# Apoltp (Apolipoprotein lipid transfer particle) in Drosophila melanogaster

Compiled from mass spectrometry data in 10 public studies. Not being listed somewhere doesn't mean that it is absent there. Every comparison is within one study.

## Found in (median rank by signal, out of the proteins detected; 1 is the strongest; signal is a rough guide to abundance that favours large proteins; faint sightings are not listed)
- larva  no. 710 of 5100 (2 studies, 490 to 930)
- prepupa  no. 1100 of 6900 (1 study)
- testis  no. 1500 of 5700 (1 study)
- whole body  no. 1600 of 4300 (2 studies, 1200 to 1900)
- head  no. 1900 of 5300 (3 studies, 840 to 1900)
- midgut  no. 950 of 1400 (1 study)

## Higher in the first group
- POLγ exonuclease-deficient mtDNA mutator vs tamas wild-type control — fat body of third instar Drosophila melanogaster larvae — 1.9× (n=4)
- salm knockdown vs wild type — indirect flight muscles of adult Drosophila melanogaster — 2.3× (n=2)

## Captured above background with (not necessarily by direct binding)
- ER BirA*G3-ER vs lacZ control without TurboID — biotinylated proteins pulled down from larval hemolymph of Drosophila melanogaster expressing a biotin ligase in the fat body — 7.4× (n=3)
- Golgi Mgat2-TurboID vs lacZ control without TurboID — biotinylated proteins pulled down from larval hemolymph of Drosophila melanogaster expressing a biotin ligase in the fat body — 7.4× (n=3)
- Golgi Mgat2-TurboID vs cytosolic V5-TurboID — biotinylated proteins pulled down from larval hemolymph of Drosophila melanogaster expressing a biotin ligase in the fat body — 29× (n=3)